**Tm9sf1 – Transmembrane 9 superfamily member 1 in Rattus norvegicus**

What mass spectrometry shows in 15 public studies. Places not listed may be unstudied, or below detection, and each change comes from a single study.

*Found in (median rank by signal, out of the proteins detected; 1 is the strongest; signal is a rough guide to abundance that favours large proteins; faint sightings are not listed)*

- prostate: #1500 of 3900 (1 study)
- biotube graft: #1000 of 1600 (1 study)
- submandibular gland: #2100 of 4700 (1 study)
- kidney: #3000 of 7600 (2 studies, 3000 to 3100)
- bone marrow mesenchymal stromal cells: #3000 of 7300 (1 study)
- INS-1E cells: #3700 of 10000 (1 study)
- kidney tubules: #3100 of 5900 (1 study)
- atrial cardiomyocytes: #3000 of 4400 (1 study)
- glomerulus: #3600 of 6200 (1 study)
- cultured neuronal cells: #3700 of 6300 (1 study)
- primitive heart tube: #4000 of 7100 (1 study)
- heart primordium: #4600 of 7200 (1 study)
- heart: #4500 of 6700 (1 study)
- neurointermediate lobe of pituitary: #4700 of 7400 (2 studies, 4700 to 4800)

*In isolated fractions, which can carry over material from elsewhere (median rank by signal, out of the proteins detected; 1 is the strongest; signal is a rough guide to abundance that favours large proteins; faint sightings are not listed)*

- L6 myoblasts, membranes: #570 of 6200 (1 study)
- INS-1E cells, membranes: #2000 of 9300 (1 study)
- INS-1E cells, nucleus: #2800 of 9300 (1 study)

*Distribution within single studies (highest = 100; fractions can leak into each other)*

- fractions of INS-1E cells: membranes 100, nucleus 58, whole 41

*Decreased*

- 3 days of differentiation vs undifferentiated myoblasts, in membrane-enriched fraction of rat L6 myoblast cell line differentiated into myotubes: 1.7× (n=3)
- 7-day myotubes vs undifferentiated myoblasts, in membrane-enriched fraction of rat L6 myoblast cell line differentiated into myotubes: 2.4× (n=3)

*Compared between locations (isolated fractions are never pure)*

- membrane fraction vs total lysate, in Rattus norvegicus INS-1E cells: 1.9× higher (n=3)